Title: RNA polymerase II-associated factor 1 homolog (atms) in Drosophila melanogaster

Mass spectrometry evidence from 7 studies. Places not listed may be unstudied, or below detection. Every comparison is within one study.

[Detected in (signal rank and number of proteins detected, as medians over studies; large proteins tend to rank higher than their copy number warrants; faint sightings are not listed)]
* S2R+ cells | no. 2700 of 4200 (1 study)
* head | no. 3600 of 5800 (2 studies, 3600 to 3700)
* prepupa | no. 4500 of 6900 (1 study)

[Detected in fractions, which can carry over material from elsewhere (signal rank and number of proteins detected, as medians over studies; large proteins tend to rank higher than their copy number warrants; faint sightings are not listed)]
* embryo, nuclear matrix | no. 130 of 1300 (1 study)
* L2-4 cells, final pellet | no. 340 of 3300 (1 study)
* embryo, nucleus | no. 360 of 3600 (1 study)